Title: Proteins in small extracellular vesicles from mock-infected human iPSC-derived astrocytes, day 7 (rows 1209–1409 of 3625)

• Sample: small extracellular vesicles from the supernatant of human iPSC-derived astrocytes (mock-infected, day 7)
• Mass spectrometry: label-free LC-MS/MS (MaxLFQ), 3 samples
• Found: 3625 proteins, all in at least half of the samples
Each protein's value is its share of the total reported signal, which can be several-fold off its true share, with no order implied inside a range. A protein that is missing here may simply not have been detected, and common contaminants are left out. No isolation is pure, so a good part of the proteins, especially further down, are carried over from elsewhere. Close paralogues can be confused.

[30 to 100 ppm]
• AAMDC (Mth938 domain-containing protein) [Q9H7C9] [annotated in: cytoplasm]
• ABCB6 (ATP-binding cassette sub-family B member 6) [Q9NP58] [annotated in: cell membrane and mitochondrion]
• ABCE1 (ATP-binding cassette sub-family E member 1) [P61221] [annotated in: cytoplasm and mitochondrion]
• ABCF1 (ATP-binding cassette sub-family F member 1) [Q8NE71] [annotated in: cytoplasm and nucleus]
• ABI3BP (Target of Nesh-SH3) [Q7Z7G0] [annotated in: secreted]
• ACAA1 (3-ketoacyl-CoA thiolase, peroxisomal) [P09110] [annotated in: peroxisome]
• ACAA2 (3-ketoacyl-CoA thiolase, mitochondrial) [P42765] [annotated in: mitochondrion]
• ACSL4 (Long-chain-fatty-acid--CoA ligase 4) [O60488] [annotated in: mitochondrion and peroxisome]
• ADAMTS1 (A disintegrin and metalloproteinase with thrombospondin motifs 1) [Q9UHI8] [annotated in: secreted and extracellular space]
• ADSL (Adenylosuccinate lyase) [P30566]
• AIMP2 (Aminoacyl tRNA synthase complex-interacting multifunctional protein 2) [Q13155] [annotated in: cytoplasm and cytosol]
• ALDH16A1 (Aldehyde dehydrogenase family 16 member A1) [Q8IZ83]
• ALPL (Alkaline phosphatase, tissue-nonspecific isozyme) [P05186] [annotated in: cell membrane and extracellular vesicle membrane]
• AP1B1 (AP-1 complex subunit beta-1) [Q10567] [annotated in: Golgi and cytoplasmic vesicle]
• APEX1 (DNA repair nuclease/redox regulator APEX1) [P27695] [annotated in: nucleus and nucleolus]
• APPL1 (DCC-interacting protein 13-alpha) [Q9UKG1] [annotated in: early endosome membrane and nucleus]
• ARF4 (ADP-ribosylation factor 4) [P18085] [annotated in: Golgi and membrane]
• ARHGAP1 (Rho GTPase-activating protein 1) [Q07960] [annotated in: cytoplasm]
• ARHGEF2 (Rho guanine nucleotide exchange factor 2) [Q92974] [annotated in: cytoplasm and cytoskeleton]
• BAX (Apoptosis regulator BAX) [Q07812] [annotated in: mitochondrion and cytoplasm]
• BCAM (Basal cell adhesion molecule) [P50895] [annotated in: cell membrane]
• BST1 (ADP-ribosyl cyclase/cyclic ADP-ribose hydrolase 2) [Q10588] [annotated in: cell membrane]
• BTF3L4 (Transcription factor BTF3 homolog 4) [Q96K17]
• BTN3A3 (Butyrophilin subfamily 3 member A3) [O00478] [annotated in: cell membrane]
• BZW1 (eIF5-mimic protein 2) [Q7L1Q6]
• C1orf198 (Uncharacterized protein C1orf198) [Q9H425] [annotated in: cytoplasm]
• CAPRIN1 (Caprin-1) [Q14444] [annotated in: cytoplasm and cytoplasmic ribonucleoprotein granule]
• CARMIL1 (F-actin-uncapping protein LRRC16A) [Q5VZK9] [annotated in: cytoplasm and cytoskeleton]
• CASP3 (Caspase-3) [P42574] [annotated in: cytoplasm]
• CBARP (Voltage-dependent calcium channel beta subunit-associated regulatory protein) [Q8N350] [annotated in: cytoplasmic vesicle and secretory vesicle]
• CBR3 (Carbonyl reductase [NADPH] 3) [O75828] [annotated in: cytoplasm]
• CD34 (Hematopoietic progenitor cell antigen CD34) [P28906] [annotated in: membrane]
• CDK1 (Cyclin-dependent kinase 1) [P06493] [annotated in: nucleus and cytoplasm]
• CETN2 (Centrin-2) [P41208] [annotated in: cytoplasm and cytoskeleton]
• CHORDC1 (Cysteine and histidine-rich domain-containing protein 1) [Q9UHD1]
• CLIP1 (CAP-Gly domain-containing linker protein 1) [P30622] [annotated in: cytoplasm and cytoskeleton]
• CLNS1A (Methylosome subunit pICln) [P54105] [annotated in: cytoplasm and cytosol]
• CNN1 (Calponin-1) [P51911]
• COL6A1 (Collagen alpha-1(VI) chain) [P12109] [annotated in: secreted and extracellular space]
• COPB2 (Coatomer subunit beta') [P35606] [annotated in: cytoplasm and cytosol]
• COPE (Coatomer subunit epsilon) [O14579] [annotated in: cytoplasm and Golgi]
• CP (Ceruloplasmin) [P00450] [annotated in: secreted]
• CSNK2B (Casein kinase II subunit beta) [P67870] [annotated in: nucleus]
• CYBRD1 (Plasma membrane ascorbate-dependent reductase CYBRD1) [Q53TN4] [annotated in: cell membrane and apical cell membrane]
• CZIB (CXXC motif containing zinc binding protein) [Q9NWV4]
• DCLK1 (Serine/threonine-protein kinase DCLK1) [O15075]
• DDX19A (ATP-dependent RNA helicase DDX19A) [Q9NUU7] [annotated in: cytoplasm and nucleus]
• DIAPH1 (Protein diaphanous homolog 1) [O60610] [annotated in: cell membrane and cell projection]
• DIP2A (Disco-interacting protein 2 homolog A) [Q14689] [annotated in: cell membrane and mitochondrion]
• DIP2C (Disco interacting protein 2 homolog C) [A0A0U1RQW6]
• DNAJB1 (DnaJ homolog subfamily B member 1) [P25685] [annotated in: cytoplasm and nucleus]
• DNPEP (Aspartyl aminopeptidase) [Q9ULA0] [annotated in: cytoplasm]
• DNPH1 (5-hydroxymethyl-dUMP N-hydrolase) [O43598] [annotated in: cytoplasm and nucleus]
• DTYMK (Thymidylate kinase) [P23919]
• DYNC1LI1 (Cytoplasmic dynein 1 light intermediate chain 1) [Q9Y6G9] [annotated in: cytoplasm and chromosome]
• DYNLL1 (Dynein light chain 1, cytoplasmic) [P63167] [annotated in: cytoplasm and cytoskeleton]
• ECHDC1 (Ethylmalonyl-CoA decarboxylase) [Q9NTX5] [annotated in: cytoplasm and cytosol]
• EFNB1 (Ephrin-B1) [P98172] [annotated in: cell membrane and membrane raft]
• EFTUD2 (116 kDa U5 small nuclear ribonucleoprotein component) [Q15029] [annotated in: nucleus]
• EHD3 (EH domain-containing protein 3) [Q9NZN3] [annotated in: recycling endosome membrane and cell membrane]
• EIF4G2 (Eukaryotic translation initiation factor 4 gamma 2) [P78344]
• EIF4H (Eukaryotic translation initiation factor 4H) [Q15056] [annotated in: cytoplasm and perinuclear region]
• EPS15L1 (Epidermal growth factor receptor substrate 15-like 1) [Q9UBC2] [annotated in: cell membrane and nucleus]
• ESYT2 (Extended synaptotagmin-2) [A0FGR8] [annotated in: cell membrane and endoplasmic reticulum]
• ETF1 (Eukaryotic peptide chain release factor subunit 1) [P62495] [annotated in: cytoplasm]
• EXOC7 (Exocyst complex component 7) [Q9UPT5] [annotated in: cytoplasm and cytosol]
• F3 (Tissue factor) [P13726] [annotated in: membrane and secreted]
• FARSA (Phenylalanine--tRNA ligase alpha subunit) [Q9Y285] [annotated in: cytoplasm]
• FARSB (Phenylalanine--tRNA ligase beta subunit) [Q9NSD9] [annotated in: cytoplasm]
• FNBP1 (Formin-binding protein 1) [Q96RU3] [annotated in: cytoplasm and cytoskeleton]
• FRMD5 (FERM domain-containing protein 5) [Q7Z6J6] [annotated in: membrane and cell junction]
• FRMD8 (FERM domain-containing protein 8) [Q9BZ67] [annotated in: cytoplasm and cytosol]
• FUBP1 (Far upstream element-binding protein 1) [Q96AE4] [annotated in: nucleus]
• FXR1 (RNA-binding protein FXR1) [P51114] [annotated in: cytoplasm and cytoplasmic ribonucleoprotein granule]
• FZD2 (Frizzled-2) [Q14332] [annotated in: membrane and cell membrane]
• GATM (Glycine amidinotransferase, mitochondrial) [P50440] [annotated in: mitochondrion and cytoplasm]
• GET3 (ATPase GET3) [O43681] [annotated in: cytoplasm and endoplasmic reticulum]
• GFPT1 (Glutamine--fructose-6-phosphate aminotransferase [isomerizing] 1) [Q06210]
• GFRA1 (GDNF family receptor alpha-1) [P56159] [annotated in: cell membrane and Golgi]
• GIT1 (ARF GTPase-activating protein GIT1) [Q9Y2X7] [annotated in: cytoplasm and synapse]
• GNG10 (Guanine nucleotide-binding protein G(I)/G(S)/G(O) subunit gamma-10) [P50151] [annotated in: cell membrane]
• GPX4 (Phospholipid hydroperoxide glutathione peroxidase GPX4) [P36969] [annotated in: mitochondrion and cytoplasm]
• GSDME (Gasdermin-E) [O60443] [annotated in: cell membrane and cytoplasm]
• GSR (Glutathione reductase, mitochondrial) [P00390] [annotated in: mitochondrion and cytoplasm]
• H1-5 (Histone H1.5) [P16401] [annotated in: nucleus and chromosome]
• HNRNPF (Heterogeneous nuclear ribonucleoprotein F) [P52597] [annotated in: nucleus and nucleoplasm]
• HNRNPL (Heterogeneous nuclear ribonucleoprotein L) [P14866] [annotated in: nucleus and nucleoplasm]
• HNRNPU (Heterogeneous nuclear ribonucleoprotein U) [Q00839] [annotated in: nucleus and chromosome]
• HRAS (GTPase HRas) [P01112] [annotated in: cell membrane and Golgi]
• HSP90AB2P (Putative heat shock protein HSP 90-beta 2) [Q58FF8] [annotated in: cytoplasm]
• HSPA4L (Heat shock 70 kDa protein 4L) [O95757] [annotated in: cytoplasm and nucleus]
• IDH2 (Isocitrate dehydrogenase [NADP], mitochondrial) [P48735] [annotated in: mitochondrion]
• IGF2BP2 (Insulin-like growth factor 2 mRNA-binding protein 2) [Q9Y6M1] [annotated in: nucleus and cytoplasm]
• IGFBP2 (Insulin-like growth factor-binding protein 2) [P18065] [annotated in: secreted]
• IGFBP7 (Insulin-like growth factor-binding protein 7) [Q16270] [annotated in: secreted]
• IL1RAP (Interleukin-1 receptor accessory protein) [Q9NPH3] [annotated in: cell membrane and secreted]
• ILDR2 (Immunoglobulin-like domain-containing receptor 2) [Q71H61] [annotated in: endoplasmic reticulum and cell junction]
• ILF3 (Interleukin enhancer-binding factor 3) [Q12906] [annotated in: nucleus and nucleolus]
• IPO9 (Importin-9) [Q96P70] [annotated in: cytoplasm and nucleus]
• IRGQ (Immunity-related GTPase family Q protein) [Q8WZA9] [annotated in: lysosome and cytoplasmic vesicle]
• ITGA1 (Integrin alpha-1) [P56199] [annotated in: membrane]
• KARS1 (Lysine--tRNA ligase) [Q15046] [annotated in: cytoplasm and cytosol]
• KHSRP (Far upstream element-binding protein 2) [Q92945] [annotated in: nucleus and cytoplasm]
• KIDINS220 (Kinase D-interacting substrate of 220 kDa) [Q9ULH0] [annotated in: membrane and late endosome]
• KIF13B (Kinesin-like protein KIF13B) [Q9NQT8] [annotated in: cytoplasm and cytoskeleton]
• KLC4 (Kinesin light chain 4) [Q9NSK0] [annotated in: cytoplasm and cytoskeleton]
• LDLR (Low-density lipoprotein receptor) [P01130] [annotated in: cell membrane and membrane]
• LRIG1 (Leucine-rich repeats and immunoglobulin-like domains protein 1) [Q96JA1] [annotated in: cell membrane]
• LRPAP1 (Alpha-2-macroglobulin receptor-associated protein) [P30533] [annotated in: rough endoplasmic reticulum lumen and endoplasmic reticulum]
• LTBP1 (Latent-transforming growth factor beta-binding protein 1) [Q14766] [annotated in: secreted and extracellular space]
• MANF (Mesencephalic astrocyte-derived neurotrophic factor) [P55145] [annotated in: secreted and endoplasmic reticulum]
• MAP2K1 (Dual specificity mitogen-activated protein kinase kinase 1) [Q02750] [annotated in: cytoplasm and cytoskeleton]
• MAPK3 (Mitogen-activated protein kinase 3) [P27361] [annotated in: cytoplasm and nucleus]
• MATR3 (Matrin-3) [P43243] [annotated in: nucleus]
• ME1 (NADP-dependent malic enzyme) [P48163] [annotated in: cytoplasm]
• MELTF (Melanotransferrin) [P08582] [annotated in: cell membrane]
• MYO1E (Unconventional myosin-Ie) [Q12965] [annotated in: cytoplasm and cytoskeleton]
• MYO5A (Unconventional myosin-Va) [Q9Y4I1]
• MYO6 (Unconventional myosin-VI) [Q9UM54] [annotated in: Golgi and nucleus]
• NAA10 (N-alpha-acetyltransferase 10) [P41227] [annotated in: cytoplasm and nucleus]
• NDRG3 (Protein NDRG3) [Q9UGV2]
• NEO1 (Neogenin) [Q92859] [annotated in: cell membrane]
• NHS (Actin remodeling regulator NHS) [Q6T4R5] [annotated in: apical cell membrane and cell projection]
• NID1 (Nidogen-1) [P14543] [annotated in: secreted and extracellular space]
• NOP56 (Nucleolar protein 56) [O00567] [annotated in: nucleus and nucleolus]
• NPLOC4 (Nuclear protein localization protein 4 homolog) [Q8TAT6] [annotated in: cytoplasm and cytosol]
• NQO1 (NAD(P)H dehydrogenase [quinone] 1) [P15559] [annotated in: cytoplasm and cytosol]
• NUBP2 (Cytosolic Fe-S cluster assembly factor NUBP2) [Q9Y5Y2] [annotated in: nucleus and cytoplasm]
• P4HA1 (Prolyl 4-hydroxylase subunit alpha-1) [P13674] [annotated in: endoplasmic reticulum]
• PACS1 (Phosphofurin acidic cluster sorting protein 1) [Q6VY07] [annotated in: Golgi]
• PARP1 (Poly [ADP-ribose] polymerase 1) [P09874] [annotated in: chromosome and nucleus]
• PCCA (Propionyl-CoA carboxylase alpha chain, mitochondrial) [P05165] [annotated in: mitochondrion]
• PCCB (Propionyl-CoA carboxylase beta chain, mitochondrial) [P05166] [annotated in: mitochondrion]
• PCYT1A (Choline-phosphate cytidylyltransferase A) [P49585] [annotated in: cytoplasm and cytosol]
• PDCD10 (Programmed cell death protein 10) [Q9BUL8] [annotated in: cytoplasm and Golgi]
• PDXK (Pyridoxal kinase) [O00764] [annotated in: cytoplasm and cytosol]
• PGM1 (Phosphoglucomutase-1) [P36871] [annotated in: cytoplasm]
• PGM2L1 (Glucose 1,6-bisphosphate synthase) [Q6PCE3] [annotated in: cytoplasm and cytosol]
• PGP (Glycerol-3-phosphate phosphatase) [A6NDG6]
• PHB1 (Prohibitin 1) [P35232] [annotated in: mitochondrion and nucleus]
• PITPNA (Phosphatidylinositol transfer protein alpha isoform) [Q00169] [annotated in: cytoplasm and nucleus]
• PKN2 (Serine/threonine-protein kinase N2) [Q16513] [annotated in: cytoplasm and nucleus]
• PLAU (Urokinase-type plasminogen activator) [P00749] [annotated in: secreted]
• PLCG1 (1-phosphatidylinositol 4,5-bisphosphate phosphodiesterase gamma-1) [P19174] [annotated in: cell projection and lamellipodium]
• PLXNA4 (Plexin-A4) [Q9HCM2] [annotated in: cell membrane]
• PMVK (Phosphomevalonate kinase) [Q15126] [annotated in: cytoplasm and cytosol]
• PPP1R18 (Phostensin) [Q6NYC8] [annotated in: cytoplasm and cytoskeleton]
• PPP2R2A (Serine/threonine-protein phosphatase 2A 55 kDa regulatory subunit B alpha isoform) [P63151]
• PPP5C (Serine/threonine-protein phosphatase 5) [P53041] [annotated in: nucleus and cytoplasm]
• PRDX4 (Peroxiredoxin-4) [Q13162] [annotated in: cytoplasm and endoplasmic reticulum]
• PSMD13 (26S proteasome non-ATPase regulatory subunit 13) [Q9UNM6]
• PSMD14 (26S proteasome non-ATPase regulatory subunit 14) [O00487]
• PTPN23 (Tyrosine-protein phosphatase non-receptor type 23) [Q9H3S7] [annotated in: nucleus and cytoplasm]
• PTPRE (Receptor-type tyrosine-protein phosphatase epsilon) [P23469] [annotated in: cell membrane and cytoplasm]
• PTPRZ1 (Receptor-type tyrosine-protein phosphatase zeta) [P23471] [annotated in: cell membrane and secreted]
• PURB (Transcriptional regulator protein Pur-beta) [Q96QR8] [annotated in: nucleus]
• RAB9A (Ras-related protein Rab-9A) [P51151] [annotated in: cell membrane and endoplasmic reticulum]
• RCN2 (Reticulocalbin-2) [Q14257] [annotated in: endoplasmic reticulum]
• REXO2 (Oligoribonuclease, mitochondrial) [Q9Y3B8] [annotated in: mitochondrion and cytoplasm]
• RHOJ (Rho-related GTP-binding protein RhoJ) [Q9H4E5] [annotated in: cell membrane]
• RND3 (Rho-related GTP-binding protein RhoE) [P61587] [annotated in: Golgi]
• RPL29 (Large ribosomal subunit protein eL29) [P47914] [annotated in: cytoplasm]
• RPN2 (Dolichyl-diphosphooligosaccharide--protein glycosyltransferase subunit 2) [P04844] [annotated in: endoplasmic reticulum]
• RRBP1 (Ribosome-binding protein 1) [Q9P2E9] [annotated in: endoplasmic reticulum]
• RTN3 (Reticulon-3) [O95197] [annotated in: endoplasmic reticulum and Golgi]
• SCAMP3 (Secretory carrier-associated membrane protein 3) [O14828] [annotated in: membrane]
• SDC2 (Syndecan-2) [P34741] [annotated in: membrane]
• SERPINB1 (Leukocyte elastase inhibitor) [P30740] [annotated in: secreted and cytoplasm]
• SH3PXD2B (SH3 and PX domain-containing protein 2B) [A1X283] [annotated in: cytoplasm and cell projection]
• SHROOM3 (Protein Shroom3) [Q8TF72] [annotated in: cell junction and adherens junction]
• SLC16A2 (Monocarboxylate transporter 8) [P36021] [annotated in: cell membrane and apical cell membrane]
• SLC30A1 (Proton-coupled zinc antiporter SLC30A1) [Q9Y6M5] [annotated in: cell membrane and basolateral cell membrane]
• SLC7A1 (High affinity cationic amino acid transporter 1) [P30825] [annotated in: cell membrane]
• SLITRK6 (SLIT and NTRK-like protein 6) [Q9H5Y7] [annotated in: cell membrane]
• SLK (STE20-like serine/threonine-protein kinase) [Q9H2G2] [annotated in: cytoplasm]
• SNAP29 (Synaptosomal-associated protein 29) [O95721] [annotated in: cytoplasm and Golgi]
• SNRPD3 (Small nuclear ribonucleoprotein Sm D3) [P62318] [annotated in: cytoplasm and cytosol]
• SNTB1 (Beta-1-syntrophin) [Q13884] [annotated in: cell membrane and sarcolemma]
• SNX5 (Sorting nexin-5) [Q9Y5X3] [annotated in: endosome and early endosome]
• SORD (Sorbitol dehydrogenase) [Q00796] [annotated in: mitochondrion and cell projection]
• SPAG9 (C-Jun-amino-terminal kinase-interacting protein 4) [O60271] [annotated in: cytoplasm and perinuclear region]
• SQSTM1 (Sequestosome-1) [Q13501] [annotated in: cytoplasmic vesicle and autophagosome]
• SRPX2 (Sushi repeat-containing protein SRPX2) [O60687] [annotated in: secreted and cytoplasm]
• SRSF1 (Serine/arginine-rich splicing factor 1) [Q07955] [annotated in: cytoplasm and nucleus]
• STAM2 (Signal transducing adapter molecule 2) [O75886] [annotated in: cytoplasm and early endosome membrane]
• STX2 (Syntaxin-2) [P32856] [annotated in: membrane]
• SUB1 (Activated RNA polymerase II transcriptional coactivator p15) [P53999] [annotated in: nucleus]
• SUGT1 (Protein SGT1 homolog) [Q9Y2Z0] [annotated in: cytoplasm and nucleus]
• TECR (Very-long-chain enoyl-CoA reductase) [Q9NZ01] [annotated in: endoplasmic reticulum]
• TES (Testin) [Q9UGI8] [annotated in: cytoplasm and cell junction]
• TGFB2 (Transforming growth factor beta-2 proprotein) [P61812] [annotated in: secreted and extracellular space]
• TIMP2 (Metalloproteinase inhibitor 2) [P16035] [annotated in: secreted]
• TNPO1 (Transportin-1) [Q92973] [annotated in: cytoplasm and nucleus]
• TUBB2A (Tubulin beta-2A chain) [Q13885] [annotated in: cytoplasm and cytoskeleton]
• TUBB4A (Tubulin beta-4A chain) [P04350] [annotated in: cytoplasm and cytoskeleton]
• UCHL3 (Ubiquitin carboxyl-terminal hydrolase isozyme L3) [P15374] [annotated in: cytoplasm]
• UGGT1 (UDP-glucose:glycoprotein glucosyltransferase 1) [Q9NYU2] [annotated in: endoplasmic reticulum]
• VAPB (Vesicle-associated membrane protein-associated protein B/C) [O95292] [annotated in: endoplasmic reticulum]
• WDR48 (WD repeat-containing protein 48) [Q8TAF3] [annotated in: nucleus and cytoplasm]
• WNT9A (Protein Wnt-9a) [O14904] [annotated in: secreted and extracellular space]
• XRCC5 (X-ray repair cross-complementing protein 5) [P13010] [annotated in: nucleus and nucleolus]